## LOC100775285 Uncharacterized protein in Glycine max

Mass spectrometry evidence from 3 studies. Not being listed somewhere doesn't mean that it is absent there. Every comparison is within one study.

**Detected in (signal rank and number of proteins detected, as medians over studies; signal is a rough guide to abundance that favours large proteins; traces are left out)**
* leaf; no. 1000 of 4500 (2 studies, 1000 to 1100)
* root; no. 2900 of 5500 (1 study)

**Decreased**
* roots including hypocotyl of 4-day-old soybean seedlings, flooding-tolerant mutant line; flooding (2 days) vs non-flooded, in mutant line: 2.1× (n=3)